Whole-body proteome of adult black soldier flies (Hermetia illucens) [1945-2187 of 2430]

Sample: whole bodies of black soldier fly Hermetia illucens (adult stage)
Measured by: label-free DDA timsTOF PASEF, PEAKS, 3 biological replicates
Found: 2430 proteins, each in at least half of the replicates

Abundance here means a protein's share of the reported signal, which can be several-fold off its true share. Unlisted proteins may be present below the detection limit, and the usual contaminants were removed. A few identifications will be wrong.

1945. XP_037909738.1, interferon-related developmental regulator 2: 0.3 ppm
1946. XP_037914203.1, maltase 1-like: 0.3 ppm, detected in 2 of 3
1947. XP_037905802.1, bifunctional coenzyme A synthase: 0.29 ppm
1948. XP_037905033.1, proton-coupled amino acid transporter-like protein pathetic isoform X1: 0.29 ppm, detected in 2 of 3
1949. XP_037925753.1, ubiquitin-fold modifier 1: 0.29 ppm, detected in 2 of 3
1950. XP_037911520.1, myosin-4-like: 0.29 ppm
1951. XP_037921951.1, proteasome activator complex subunit 4B-like isoform X2: 0.29 ppm
1952. XP_037910476.1, putative transferase CAF17 homolog mitochondrial: 0.29 ppm
1953. XP_037922975.1, '4''-phosphopantetheine phosphatase: 0.29 ppm
1954. XP_037910494.1, non-lysosomal glucosylceramidase isoform X2: 0.29 ppm
1955. XP_037911742.1, BAG domain-containing protein Samui-like: 0.29 ppm, detected in 2 of 3
1956. XP_037925952.1, mucin-2: 0.29 ppm
1957. XP_037904033.1, stress-activated protein kinase JNK isoform X1: 0.29 ppm
1958. XP_037902961.1, mannose-P-dolichol utilization defect 1 protein homolog: 0.28 ppm
1959. XP_037905338.1, acetyl-coenzyme A synthetase: 0.28 ppm
1960. XP_037924587.1, protein farnesyltransferase subunit beta: 0.28 ppm
1961. XP_037925703.1, uncharacterized protein DDB_G0283357 isoform X6: 0.28 ppm, detected in 2 of 3
1962. XP_037915139.1, hsp70-binding protein 1: 0.28 ppm
1963. XP_037917359.1, alpha-amylase 1-like isoform X1: 0.28 ppm
1964. XP_037920448.1, UBX domain-containing protein 1: 0.28 ppm
1965. XP_037921146.1, CD109 antigen-like isoform X4: 0.28 ppm
1966. XP_037916185.1, small nuclear ribonucleoprotein Sm D3: 0.28 ppm
1967. XP_037911416.1, ras-related protein Rab-14 isoform X2: 0.28 ppm
1968. XP_037908237.1, growth arrest and DNA damage-inducible proteins-interacting protein 1: 0.28 ppm
1969. XP_037922617.1, dihydropyrimidinase isoform X2: 0.28 ppm
1970. XP_037909925.1, adenylosuccinate synthetase isoform X2: 0.28 ppm
1971. XP_037922255.1, uncharacterized protein LOC119658712 isoform X1: 0.27 ppm, detected in 2 of 3
1972. XP_037907519.1, peroxisome biogenesis factor 1: 0.27 ppm
1973. XP_037923350.1, MYG1 protein: 0.27 ppm
1974. XP_037915397.1, uncharacterized protein LOC119654204 isoform X6: 0.27 ppm
1975. XP_037917344.1, sterol O-acyltransferase 1-like: 0.27 ppm, detected in 2 of 3
1976. XP_037926452.1, (Lyso)-N-acylphosphatidylethanolamine lipase isoform X3: 0.27 ppm
1977. XP_037910182.1, anamorsin homolog: 0.27 ppm
1978. XP_037920057.1, COP9 signalosome complex subunit 6: 0.27 ppm, detected in 2 of 3
1979. XP_037912673.1, vesicular integral-membrane protein VIP36: 0.27 ppm, detected in 2 of 3
1980. XP_037917527.1, protein maelstrom 1: 0.27 ppm
1981. XP_037904918.1, transportin-1 isoform X1: 0.26 ppm, detected in 2 of 3
1982. XP_037911332.1, probable salivary secreted peptide: 0.26 ppm
1983. XP_037923756.1, RNA transcription translation and transport factor protein: 0.26 ppm
1984. XP_037918276.1, actin-related protein 2/3 complex subunit 5: 0.26 ppm, detected in 2 of 3
1985. XP_037923314.1, dual specificity mitogen-activated protein kinase kinase 2: 0.26 ppm
1986. XP_037902882.1, acetylcholine receptor subunit alpha-type acr-16-like: 0.26 ppm
1987. XP_037912558.1, peroxidase: 0.26 ppm
1988. XP_037927083.1, oxysterol-binding protein-related protein 9: 0.26 ppm
1989. XP_037907625.1, ubiquitin-conjugating enzyme E2-22 kDa: 0.26 ppm
1990. XP_037918844.1, uncharacterized protein LOC119656549: 0.26 ppm
1991. XP_037926484.1, LYR motif-containing protein 4: 0.26 ppm, detected in 2 of 3
1992. XP_037904955.1, tubulin polymerization-promoting protein homolog isoform X2: 0.26 ppm
1993. XP_037906110.1, ATP synthase subunit beta mitochondrial: 0.26 ppm
1994. XP_037910994.1, 50S ribosomal protein L1: 0.26 ppm, detected in 2 of 3
1995. XP_037924504.1, dehydrogenase/reductase SDR family member 7: 0.25 ppm
1996. XP_037916539.1, esterase FE4-like: 0.25 ppm
1997. XP_037920938.1, uncharacterized protein LOC119657879: 0.25 ppm
1998. XP_037906287.1, UDP-glycosyltransferase UGT5-like: 0.25 ppm
1999. XP_037906880.1, NAD(+) hydrolase sarm1 isoform X1: 0.25 ppm, detected in 2 of 3
2000. XP_037926482.1, dehydrogenase/reductase SDR family protein 7-like: 0.25 ppm
2001. XP_037923358.1, ubiquinone biosynthesis protein COQ9 mitochondrial: 0.25 ppm
2002. XP_037909041.1, DCN1-like protein: 0.25 ppm
2003. XP_037911409.1, uncharacterized protein LOC119651747: 0.25 ppm, detected in 2 of 3
2004. XP_037918050.1, aquaporin AQPAn.G: 0.25 ppm
2005. XP_037922630.1, polyadenylate-binding protein 2: 0.25 ppm, detected in 2 of 3
2006. XP_037912931.1, synaptosomal-associated protein 25 isoform X4: 0.24 ppm
2007. XP_037910085.1, fructose-1 6-bisphosphatase 1 isoform X2: 0.24 ppm
2008. XP_037920115.1, pyridoxal-dependent decarboxylase domain-containing protein 1: 0.24 ppm
2009. XP_037916934.1, charged multivesicular body protein 6-A: 0.24 ppm
2010. XP_037925272.1, phosphatidylinositol 5-phosphate 4-kinase type-2 beta: 0.24 ppm
2011. XP_037924398.1, uncharacterized protein LOC119660093: 0.24 ppm
2012. XP_037919070.1, 5-demethoxyubiquinone hydroxylase mitochondrial: 0.23 ppm, detected in 2 of 3
2013. XP_037907412.1, tumor susceptibility gene 101 protein: 0.23 ppm, detected in 2 of 3
2014. XP_037923824.1, vacuolar protein sorting-associated protein 37C: 0.23 ppm
2015. XP_037904993.1, 'protein I''m not dead yet: 0.23 ppm, detected in 2 of 3
2016. XP_037924064.1, homocysteine S-methyltransferase 1-like isoform X3: 0.23 ppm
2017. XP_037903397.1, dolichyl-phosphate beta-glucosyltransferase: 0.23 ppm
2018. XP_037904775.1, acyl-coenzyme A thioesterase 13-like: 0.23 ppm
2019. XP_037906969.1, brachyurin-like: 0.23 ppm
2020. XP_037907672.1, 1 5-anhydro-D-fructose reductase-like isoform X3: 0.23 ppm
2021. XP_037908017.1, MAGUK p55 subfamily member 6 isoform X4: 0.23 ppm, detected in 2 of 3
2022. XP_037914004.1, uncharacterized protein LOC119653464: 0.23 ppm
2023. XP_037908887.1, facilitated trehalose transporter Tret1 isoform X4: 0.22 ppm, detected in 2 of 3
2024. XP_037921695.1, troponin I isoform X11: 0.22 ppm, detected in 2 of 3
2025. XP_037914200.1, maltase A3-like: 0.22 ppm, detected in 2 of 3
2026. XP_037908542.1, putative alpha-L-fucosidase: 0.22 ppm, detected in 2 of 3
2027. XP_037907749.1, probable 28S ribosomal protein S6 mitochondrial: 0.22 ppm
2028. XP_037907072.1, FGGY carbohydrate kinase domain-containing protein: 0.22 ppm, detected in 2 of 3
2029. XP_037919913.1, ubiquitin carboxyl-terminal hydrolase Usp2 isoform X5: 0.22 ppm, detected in 2 of 3
2030. XP_037918956.1, double-stranded RNA-specific editase 1-like isoform X2: 0.22 ppm, detected in 2 of 3
2031. XP_037904543.1, uncharacterized protein LOC119647594: 0.22 ppm, detected in 2 of 3
2032. XP_037918232.1, exopolyphosphatase PRUNE1: 0.22 ppm
2033. XP_037910820.1, cytosol aminopeptidase-like: 0.22 ppm, detected in 2 of 3
2034. XP_037905631.1, probable 39S ribosomal protein L23 mitochondrial: 0.22 ppm, detected in 2 of 3
2035. XP_037913356.1, E3 ubiquitin-protein ligase Ufd4 isoform X3: 0.22 ppm
2036. XP_037910139.1, uncharacterized protein LOC119650960 isoform X3: 0.21 ppm
2037. XP_037905447.1, probable protein phosphatase 2C T23F11.1: 0.21 ppm
2038. XP_037921940.1, multidrug resistance-associated protein 4-like: 0.21 ppm
2039. XP_037923055.1, protein kinase C isoform X1: 0.21 ppm
2040. XP_037914738.1, reticulon-1-A isoform X4: 0.21 ppm
2041. XP_037923278.1, FERM ARHGEF and pleckstrin domain-containing protein 1-like isoform X2: 0.21 ppm
2042. XP_037904936.1, Ig-like and fibronectin type-III domain-containing protein 1 isoform X2: 0.21 ppm
2043. XP_037915716.1, N-acetylglucosamine-6-sulfatase-like: 0.21 ppm
2044. XP_037906806.1, uncharacterized protein YER152C isoform X1: 0.21 ppm, detected in 2 of 3
2045. XP_037905850.1, bax inhibitor 1: 0.21 ppm
2046. XP_037926355.1, facilitated trehalose transporter Tret1 isoform X2: 0.21 ppm, detected in 2 of 3
2047. XP_037907855.1, COP9 signalosome complex subunit 3: 0.21 ppm, detected in 2 of 3
2048. XP_037905967.1, poly(U)-specific endoribonuclease homolog: 0.21 ppm
2049. XP_037920000.1, endocuticle structural glycoprotein SgAbd-8-like: 0.21 ppm
2050. XP_037916019.1, leucine-rich repeat-containing protein 57: 0.21 ppm, detected in 2 of 3
2051. XP_037916611.1, general odorant-binding protein 99a-like: 0.21 ppm
2052. XP_037920504.1, uncharacterized protein LOC119657592 isoform X2: 0.21 ppm, detected in 2 of 3
2053. XP_037921026.1, ADP-ribosylation factor 6: 0.21 ppm
2054. XP_037905830.1, transmembrane 9 superfamily member 3: 0.2 ppm, detected in 2 of 3
2055. XP_037904906.1, tumor suppressor candidate 3: 0.2 ppm
2056. XP_037915005.1, intersectin-1 isoform X3: 0.2 ppm
2057. XP_037908877.1, titin isoform X4: 0.2 ppm
2058. XP_037908440.1, tryptophan--tRNA ligase mitochondrial: 0.2 ppm, detected in 2 of 3
2059. XP_037920105.1, membrane alanyl aminopeptidase isoform X2: 0.2 ppm
2060. XP_037908905.1, T-cell immunomodulatory protein: 0.2 ppm, detected in 2 of 3
2061. XP_037918578.1, protein amalgam-like isoform X2: 0.2 ppm, detected in 2 of 3
2062. XP_037924760.1, neprilysin-2 isoform X4: 0.2 ppm, detected in 2 of 3
2063. XP_037923415.1, probable protein phosphatase CG10417: 0.2 ppm
2064. XP_037910979.1, transmembrane protein 223: 0.2 ppm
2065. XP_037913027.1, uncharacterized protein LOC119652784: 0.19 ppm, detected in 2 of 3
2066. XP_037909809.1, dnaJ protein homolog 1: 0.19 ppm
2067. XP_037912408.1, charged multivesicular body protein 3: 0.19 ppm, detected in 2 of 3
2068. XP_037919969.1, NIF3-like protein 1: 0.19 ppm
2069. XP_037925263.1, receptor expression-enhancing protein 5 isoform X3: 0.19 ppm, detected in 2 of 3
2070. XP_037919353.1, catenin alpha isoform X7: 0.19 ppm
2071. XP_037902669.1, mitochondrial intermediate peptidase isoform X1: 0.19 ppm, detected in 2 of 3
2072. XP_037912903.1, polyribonucleotide nucleotidyltransferase 1 mitochondrial: 0.19 ppm
2073. XP_037915873.1, mevalonate kinase: 0.19 ppm, detected in 2 of 3
2074. XP_037916107.1, uncharacterized protein LOC119654676: 0.19 ppm
2075. XP_037907686.1, methanethiol oxidase-like: 0.19 ppm
2076. XP_037906697.1, tudor and KH domain-containing protein homolog: 0.19 ppm
2077. XP_037920864.1, uncharacterized protein C6orf136 homolog: 0.19 ppm, detected in 2 of 3
2078. XP_037917142.1, cytosol aminopeptidase-like isoform X3: 0.19 ppm, detected in 2 of 3
2079. XP_037920837.1, protein spaetzle-like isoform X4: 0.19 ppm, detected in 2 of 3
2080. XP_037905426.1, protein nervous wreck isoform X2: 0.19 ppm
2081. XP_037916291.1, uncharacterized protein LOC119654807: 0.19 ppm, detected in 2 of 3
2082. XP_037923461.1, uncharacterized protein LOC119659445: 0.19 ppm
2083. XP_037923829.1, uncharacterized protein LOC119659678: 0.19 ppm, detected in 2 of 3
2084. XP_037913973.1, trehalase isoform X2: 0.19 ppm
2085. XP_037914929.1, endoribonuclease Dicer isoform X2: 0.19 ppm
2086. XP_037918051.1, isocitrate dehydrogenase: 0.19 ppm
2087. XP_037914481.1, cytochrome P450 4d2-like: 0.19 ppm
2088. XP_037925017.1, uncharacterized protein ZK1073.1 isoform X4: 0.19 ppm
2089. XP_037913779.1, oxysterol-binding protein-related protein 8 isoform X6: 0.19 ppm
2090. XP_037915318.1, innexin inx1: 0.19 ppm
2091. XP_037902432.1, peroxisomal membrane protein PEX14: 0.19 ppm, detected in 2 of 3
2092. XP_037907556.1, mite allergen Der f 3-like: 0.19 ppm
2093. XP_037906829.1, cytochrome c oxidase assembly factor 3 mitochondrial: 0.18 ppm, detected in 2 of 3
2094. XP_037914340.1, GTP cyclohydrolase 1 isoform X1: 0.18 ppm, detected in 2 of 3
2095. XP_037916575.1, cuticle protein: 0.18 ppm
2096. XP_037918187.1, argininosuccinate synthase: 0.18 ppm
2097. XP_037903000.1, cytochrome P450 6a8-like: 0.18 ppm, detected in 2 of 3
2098. XP_037904314.1, calcium-binding mitochondrial carrier protein SCaMC-3 isoform X4: 0.18 ppm
2099. XP_037921604.1, uncharacterized protein LOC119658328: 0.18 ppm
2100. XP_037916172.1, neuromodulin: 0.18 ppm, detected in 2 of 3
2101. XP_037914791.1, ubiquitin conjugation factor E4 B: 0.18 ppm, detected in 2 of 3
2102. XP_037915583.1, uncharacterized protein LOC119654327: 0.18 ppm
2103. XP_037925477.1, calcium/calmodulin-dependent protein kinase type 1 isoform X2: 0.18 ppm
2104. XP_037916507.1, 28 kDa heat- and acid-stable phosphoprotein-like: 0.18 ppm, detected in 2 of 3
2105. XP_037907782.1, spectrin alpha chain isoform X4: 0.18 ppm, detected in 2 of 3
2106. XP_037919176.1, N-acetylgalactosaminyltransferase 7: 0.18 ppm, detected in 2 of 3
2107. XP_037924875.1, biotin--protein ligase isoform X2: 0.18 ppm
2108. XP_037921197.1, vitellogenin-2-like: 0.18 ppm
2109. XP_037916820.1, dnaJ homolog subfamily C member 13: 0.18 ppm, detected in 2 of 3
2110. XP_037921987.1, FAS-associated factor 2: 0.18 ppm, detected in 2 of 3
2111. XP_037910122.1, sodium/calcium exchanger 1-like isoform X6: 0.18 ppm
2112. XP_037927135.1, UDP-glucosyltransferase 2-like isoform X2: 0.18 ppm
2113. XP_037905613.1, uncharacterized protein LOC119648139: 0.17 ppm, detected in 2 of 3
2114. XP_037926843.1, cullin-4A: 0.17 ppm, detected in 2 of 3
2115. XP_037911125.1, isopentenyl-diphosphate Delta-isomerase 1: 0.17 ppm, detected in 2 of 3
2116. XP_037904716.1, motile sperm domain-containing protein 2-like: 0.17 ppm, detected in 2 of 3
2117. XP_037906158.1, CLIP-associating protein isoform X10: 0.17 ppm, detected in 2 of 3
2118. XP_037902838.1, deoxyribose-phosphate aldolase: 0.17 ppm
2119. XP_037917518.1, uncharacterized protein LOC119655620: 0.17 ppm
2120. XP_037917091.1, histone H1-like: 0.17 ppm
2121. XP_037903313.1, uncharacterized protein LOC119646796: 0.17 ppm
2122. XP_037926665.1, esterase B1 isoform X2: 0.17 ppm, detected in 2 of 3
2123. XP_037912981.1, larval cuticle protein A1A-like isoform X1: 0.17 ppm, detected in 2 of 3
2124. XP_037903362.1, uncharacterized protein LOC119646819: 0.17 ppm
2125. XP_037925989.1, cytidine deaminase-like isoform X2: 0.17 ppm
2126. XP_037912264.1, cuticle protein 7-like: 0.17 ppm
2127. XP_037921963.1, protein mini spindles isoform X4: 0.17 ppm, detected in 2 of 3
2128. XP_037906654.1, venom serine protease Bi-VSP: 0.17 ppm
2129. XP_037902573.1, boophilin-G2-like: 0.17 ppm
2130. XP_037920195.1, nuclear pore complex protein Nup93-1-like: 0.17 ppm, detected in 2 of 3
2131. XP_037923405.1, 2-oxoisovalerate dehydrogenase subunit alpha mitochondrial: 0.17 ppm
2132. XP_037903728.1, probable cytochrome P450 308a1: 0.17 ppm
2133. XP_037905948.1, probable 28S ribosomal protein S26 mitochondrial: 0.17 ppm, detected in 2 of 3
2134. XP_037918660.1, amphiphysin isoform X5: 0.17 ppm
2135. XP_037921333.1, NF-kappa-B essential modulator: 0.17 ppm, detected in 2 of 3
2136. XP_037913255.1, alpha-methylacyl-CoA racemase: 0.16 ppm, detected in 2 of 3
2137. XP_037912065.1, malate dehydrogenase mitochondrial-like: 0.16 ppm
2138. XP_037923129.1, RAC serine/threonine-protein kinase: 0.16 ppm
2139. XP_037905441.1, leucine-rich repeat-containing protein 59: 0.16 ppm, detected in 2 of 3
2140. XP_037917049.1, histone H1 orphon-like: 0.16 ppm
2141. XP_037908630.1, U-scoloptoxin(01)-Er1a-like: 0.16 ppm
2142. XP_037908442.1, vanin-like protein 1: 0.16 ppm, detected in 2 of 3
2143. XP_037926402.1, ubiquitin-fold modifier-conjugating enzyme 1: 0.16 ppm
2144. XP_037902893.1, ubiquinol-cytochrome-c reductase complex assembly factor 1: 0.16 ppm
2145. XP_037914427.1, secretory carrier-associated membrane protein 3: 0.16 ppm
2146. XP_037905237.1, uncharacterized protein LOC119647945: 0.16 ppm, detected in 2 of 3
2147. XP_037924164.1, haloacid dehalogenase-like hydrolase domain-containing protein 2: 0.16 ppm, detected in 2 of 3
2148. XP_037920588.1, '5''-3'' exonuclease PLD3-like isoform X5: 0.16 ppm
2149. XP_037905279.1, endocuticle structural protein SgAbd-6-like: 0.16 ppm, detected in 2 of 3
2150. XP_037909982.1, F-actin-monooxygenase Mical isoform X4: 0.16 ppm
2151. XP_037902613.1, SET and MYND domain-containing protein 4: 0.16 ppm
2152. XP_037904291.1, glutactin-like isoform X3: 0.16 ppm, detected in 2 of 3
2153. XP_037906340.1, ADP-dependent glucokinase: 0.16 ppm
2154. XP_037910849.1, cytochrome P450 6a8-like isoform X4: 0.16 ppm, detected in 2 of 3
2155. XP_037914122.1, probable 39S ribosomal protein L49 mitochondrial: 0.15 ppm
2156. XP_037911147.1, bifunctional peptidase and (3S)-lysyl hydroxylase Jmjd7: 0.15 ppm, detected in 2 of 3
2157. XP_037917403.1, endocuticle structural glycoprotein ABD-4: 0.15 ppm, detected in 2 of 3
2158. XP_037918598.1, serrate RNA effector molecule homolog isoform X2: 0.15 ppm, detected in 2 of 3
2159. XP_037927044.1, small integral membrane protein 12: 0.15 ppm, detected in 2 of 3
2160. XP_037922217.1, phenoloxidase 2-like: 0.15 ppm, detected in 2 of 3
2161. XP_037915464.1, protein ROP isoform X2: 0.15 ppm
2162. XP_037904288.1, Golgi apparatus protein 1 isoform X2: 0.15 ppm, detected in 2 of 3
2163. XP_037922245.1, kelch-like protein 5: 0.15 ppm, detected in 2 of 3
2164. XP_037919015.1, AP-1 complex subunit gamma-1 isoform X5: 0.15 ppm, detected in 2 of 3
2165. XP_037914540.1, actin-related protein 10: 0.15 ppm, detected in 2 of 3
2166. XP_037905884.1, lipase maturation factor 2-like: 0.15 ppm, detected in 2 of 3
2167. XP_037903132.1, endonuclease G mitochondrial: 0.15 ppm, detected in 2 of 3
2168. XP_037907115.1, probable 28S ribosomal protein S10 mitochondrial: 0.15 ppm, detected in 2 of 3
2169. XP_037909166.1, uncharacterized protein LOC119650424 isoform X1: 0.15 ppm, detected in 2 of 3
2170. XP_037910104.1, kynurenine formamidase-like isoform X3: 0.15 ppm, detected in 2 of 3
2171. XP_037922996.1, cyclin-G-associated kinase: 0.15 ppm
2172. XP_037922724.1, probable multidrug resistance-associated protein lethal(2)03659 isoform X3: 0.15 ppm, detected in 2 of 3
2173. XP_037916950.1, general odorant-binding protein 28a-like: 0.15 ppm, detected in 2 of 3
2174. XP_037917690.1, arylsulfatase B: 0.15 ppm, detected in 2 of 3
2175. XP_037903421.1, D-2-hydroxyglutarate dehydrogenase mitochondrial isoform X1: 0.14 ppm
2176. XP_037909961.1, serine/threonine-protein kinase Tor: 0.14 ppm
2177. XP_037912822.1, WD repeat-containing protein 61: 0.14 ppm, detected in 2 of 3
2178. XP_037920812.1, 'cAMP-specific 3'' 5''-cyclic phosphodiesterase isoform X4: 0.14 ppm, detected in 2 of 3
2179. XP_037906547.1, N-acetylgalactosamine kinase: 0.14 ppm
2180. XP_037916890.1, 39S ribosomal protein L43 mitochondrial: 0.14 ppm
2181. XP_037915227.1, maltase 2-like: 0.14 ppm, detected in 2 of 3
2182. XP_037916048.1, uncharacterized protein LOC119654642: 0.14 ppm
2183. XP_037915463.1, protein ROP isoform X1: 0.14 ppm
2184. XP_037911901.1, cullin-3: 0.14 ppm
2185. XP_037922848.1, solute carrier family 35 member F6: 0.14 ppm
2186. XP_037902753.1, peptidyl-tRNA hydrolase ICT1 mitochondrial: 0.14 ppm
2187. XP_037902494.1, pre-mRNA-processing factor 19: 0.14 ppm, detected in 2 of 3